== Proteins co-purifying with GFP-tagged hnRNPM from human THP-1 monocytic cells ==

Human THP-1 monocytic leukemia cells were made to stably express hnRNPM fused to GFP, or GFP alone, at moderate levels. Lysates of unstimulated cells were captured on anti-GFP beads, and the bound proteins were compared between the two baits. hnRNPM is an RNA-binding protein best known as a pre-mRNA splicing factor, and the study links it to type I interferon induction downstream of the DNA sensor cGAS and the RNA sensor RIG-I.

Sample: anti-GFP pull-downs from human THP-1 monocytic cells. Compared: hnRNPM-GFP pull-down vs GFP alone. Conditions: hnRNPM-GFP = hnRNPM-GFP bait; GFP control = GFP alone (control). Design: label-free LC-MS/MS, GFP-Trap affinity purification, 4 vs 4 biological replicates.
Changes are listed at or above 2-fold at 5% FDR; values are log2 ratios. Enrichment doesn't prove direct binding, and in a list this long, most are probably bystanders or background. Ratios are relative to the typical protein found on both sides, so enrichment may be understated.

Of 260 proteins tested, 127 were enriched.

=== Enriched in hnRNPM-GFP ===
Heterogeneous nuclear ribonucleoprotein M (HNRNPM): +13.8; Large ribosomal subunit protein uL13 (RPL13A): +7.0; Heterogeneous nuclear ribonucleoprotein U (HNRNPU): +6.1; Large ribosomal subunit protein eL27 (RPL27): +5.6; Large ribosomal subunit protein uL2 (RPL8): +5.5; Matrin-3 (MATR3): +5.2; DNA-dependent protein kinase catalytic subunit (PRKDC): +5.1; Myosin-9 (MYH9): +5.1; Adenylyl cyclase-associated protein 1 (CAP1): +5.0; Large ribosomal subunit protein uL22 (RPL17): +5.0; Y-box-binding protein 1 (YBX1): +4.8; ATP synthase F(1) complex subunit alpha, mitochondrial (ATP5F1A): +4.7; Large ribosomal subunit protein eL18 (RPL18): +4.6; Large ribosomal subunit protein eL14 (RPL14): +4.6; Fatty acid synthase (FASN): +4.3; Large ribosomal subunit protein uL4 (RPL4): +4.3; Palmitoyl-protein thioesterase 1 (PPT1): +4.2; ATP-dependent 6-phosphofructokinase, platelet type (PFKP): +4.0; Probable ATP-dependent RNA helicase DDX17 (DDX17): +4.0.
Solute carrier family 25 member 3 (SLC25A3): +3.9; Large ribosomal subunit protein eL8 (RPL7A): +3.9; ATP-dependent RNA helicase A (DHX9): +3.8; Large ribosomal subunit protein uL30 (RPL7): +3.7; Large ribosomal subunit protein P2 (RPLP2): +3.6; Tubulin beta-4B chain (TUBB4B): +3.5; Heterogeneous nuclear ribonucleoprotein H (HNRNPH1): +3.4; Rho guanine nucleotide exchange factor 2 (ARHGEF2): +3.3; Large ribosomal subunit protein uL3 (RPL3): +3.0; Mitochondrial 2-oxoglutarate/malate carrier protein (SLC25A11): +2.8; Histone H2A type 2-A (H2AC18/H2AJ/H2AC20/…): +2.8; Tubulin alpha-1B chain (TUBA1B): +2.8; Small ribosomal subunit protein eS4, X isoform (RPS4X/RPS4Y2): +2.8; ATP-dependent RNA helicase DHX15 (DHX15): +2.7; Large ribosomal subunit protein uL5 (RPL11): +2.6; Heterogeneous nuclear ribonucleoprotein F (HNRNPF): +2.5; Stress-70 protein, mitochondrial (HSPA9): +2.5; Large ribosomal subunit protein uL1 (RPL10A): +2.5; Heat shock cognate 71 kDa protein (HSPA8): +2.3.
Protein transport protein Sec61 subunit alpha isoform 1 (SEC61A1): +2.2; Large ribosomal subunit protein eL29 (RPL29): +2.1; Tubulin beta chain (TUBB): +2.1; Large ribosomal subunit protein uL29 (RPL35): +2.1; Elongation factor 2 (EEF2): +2.1; ATP-dependent 6-phosphofructokinase, liver type (PFKL): +2.0; Myosin light polypeptide 6 (MYL6): +2.0; Endoplasmic reticulum chaperone BiP (HSPA5): +1.9; Fermitin family homolog 3 (FERMT3): +1.7; Histone H2B type 2-F (H2BC18/H2BC12L/H2BC9/…): +1.6; Large ribosomal subunit protein eL34 (RPL34): +1.6; Hsp90 co-chaperone Cdc37 (CDC37): +1.6; Heat shock protein HSP 90-beta (HSP90AB1): +1.5; Glia maturation factor gamma (GMFG): +1.5; Small ribosomal subunit protein uS17 (RPS11): +1.3; Cofilin-1 (CFL1): +1.3; Small ribosomal subunit protein eS1 (RPS3A): +1.2; Small ribosomal subunit protein uS15 (RPS13): +1.1; Small ribosomal subunit protein eS19 (RPS19): +1.1.
Large ribosomal subunit protein eL31 (RPL31): +1.1.

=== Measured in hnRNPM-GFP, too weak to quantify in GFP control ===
Heterogeneous nuclear ribonucleoproteins C1/C2 (HNRNPC/HNRNPCL1/HNRNPCL3/…): 4/4 replicates; Heterogeneous nuclear ribonucleoprotein A3 (HNRNPA3): 4/4 replicates; Heterogeneous nuclear ribonucleoprotein A1 (HNRNPA1/HNRNPA1L2): 4/4 replicates; Mitochondrial import inner membrane translocase subunit Tim13 (TIMM13): 4/4 replicates; Heterogeneous nuclear ribonucleoprotein A0 (HNRNPA0): 4/4 replicates; Large ribosomal subunit protein eL21 (RPL21): 4/4 replicates; Large ribosomal subunit protein uL16 (RPL10/RPL10L): 4/4 replicates; Polypyrimidine tract-binding protein 1 (PTBP1): 4/4 replicates; Mitochondrial import inner membrane translocase subunit Tim8 B (TIMM8B): 4/4 replicates; Large ribosomal subunit protein eL32 (RPL32): 4/4 replicates; Protein SON (SON): 4/4 replicates; Large ribosomal subunit protein eL15 (RPL15): 4/4 replicates.
Heterogeneous nuclear ribonucleoprotein D0 (HNRNPD): 4/4 replicates; Interleukin enhancer-binding factor 3 (ILF3): 4/4 replicates; Tubulin beta-6 chain (TUBB6): 4/4 replicates; Heterogeneous nuclear ribonucleoprotein U-like protein 2 (HNRNPUL2): 4/4 replicates; Helicase MOV-10 (MOV10): 4/4 replicates; Large ribosomal subunit protein P1 (RPLP1): 4/4 replicates; Large ribosomal subunit protein eL19 (RPL19): 4/4 replicates; Large ribosomal subunit protein eL20 (RPL18A): 4/4 replicates; Large ribosomal subunit protein eL36 (RPL36): 4/4 replicates; Heterogeneous nuclear ribonucleoprotein U-like protein 1 (HNRNPUL1): 4/4 replicates; Mitochondrial dicarboxylate carrier (SLC25A10): 4/4 replicates; Large ribosomal subunit protein eL13 (RPL13): 4/4 replicates.
Large ribosomal subunit protein uL18 (RPL5): 4/4 replicates; DnaJ homolog subfamily A member 2 (DNAJA2): 4/4 replicates; Large ribosomal subunit protein uL24 (RPL26/RPL26L1): 4/4 replicates; C-type lectin domain family 11 member A (CLEC11A): 4/4 replicates; Polyadenylate-binding protein 1 (PABPC1): 4/4 replicates; Heterogeneous nuclear ribonucleoprotein A/B (HNRNPAB): 4/4 replicates; RNA-binding protein Raly (RALY): 4/4 replicates; RNA-binding motif protein, X chromosome (RBMX/RBMXL1): 4/4 replicates; Large ribosomal subunit protein eL28 (RPL28): 4/4 replicates; Polyadenylate-binding protein 4 (PABPC4): 4/4 replicates; RuvB-like 2 (RUVBL2): 4/4 replicates; Heterogeneous nuclear ribonucleoprotein Q (SYNCRIP): 4/4 replicates.
Monocarboxylate transporter 4 (SLC16A3): 4/4 replicates; Calmodulin-3 (CALM3/CALM2/CALM1): 4/4 replicates; Mitochondrial import inner membrane translocase subunit Tim8 A (TIMM8A): 4/4 replicates; Ribosomal L1 domain-containing protein 1 (RSL1D1): 4/4 replicates; Small ribosomal subunit protein eS7 (RPS7): 4/4 replicates; Cathepsin G (CTSG): 4/4 replicates; Coatomer subunit beta (COPB1): 4/4 replicates; Very-long-chain enoyl-CoA reductase (TECR): 4/4 replicates; Very-long-chain 3-oxoacyl-CoA reductase (HSD17B12): 4/4 replicates; Heterogeneous nuclear ribonucleoprotein R (HNRNPR): 4/4 replicates; RuvB-like 1 (RUVBL1): 4/4 replicates; Large ribosomal subunit protein uL6 (RPL9): 4/4 replicates.
Exportin-1 (XPO1): 4/4 replicates; Phosphatidylserine synthase 1 (PTDSS1): 4/4 replicates; Constitutive coactivator of PPAR-gamma-like protein 1 (FAM120A): 4/4 replicates; ATP synthase F(1) complex subunit gamma, mitochondrial (ATP5F1C): 4/4 replicates; ATP synthase F(1) complex subunit beta, mitochondrial (ATP5F1B): 4/4 replicates; Sarcoplasmic/endoplasmic reticulum calcium ATPase 2 (ATP2A2): 4/4 replicates; Cold shock domain-containing protein E1 (CSDE1): 4/4 replicates; Clathrin heavy chain 1 (CLTC): 4/4 replicates; Small ribosomal subunit protein uS3 (RPS3): 4/4 replicates; Small ribosomal subunit protein uS4 (RPS9): 4/4 replicates; Nucleolin (NCL): 4/4 replicates; Large ribosomal subunit protein eL33 (RPL35A): 4/4 replicates.
Small ribosomal subunit protein eS6 (RPS6): 4/4 replicates; Double-stranded RNA-specific adenosine deaminase (ADAR): 4/4 replicates; Small ribosomal subunit protein uS9 (RPS16): 4/4 replicates; THO complex subunit 4 (ALYREF): 4/4 replicates; Zinc finger CCCH-type antiviral protein 1 (ZC3HAV1): 4/4 replicates; Coatomer subunit gamma-1 (COPG1): 4/4 replicates; Ribonucleases P/MRP protein subunit POP1 (POP1): 4/4 replicates; Regulator of nonsense transcripts 1 (UPF1): 4/4 replicates; DNA replication licensing factor MCM7 (MCM7): 4/4 replicates.

Large ribosomal subunit proteins and many heterogeneous nuclear ribonucleoproteins (HNRNPU, HNRNPA1, HNRNPC, HNRNPD, PTBP1) co-purify with hnRNPM, along with the RNA helicases DHX9 and DDX17 and the DNA-dependent kinase PRKDC. The pull-down was done without RNase, so many of these partners may be bridged by shared RNA rather than bound directly. Mitochondrial carriers and the ATP synthase alpha subunit are common background in such pull-downs, so their enrichment should be read with caution.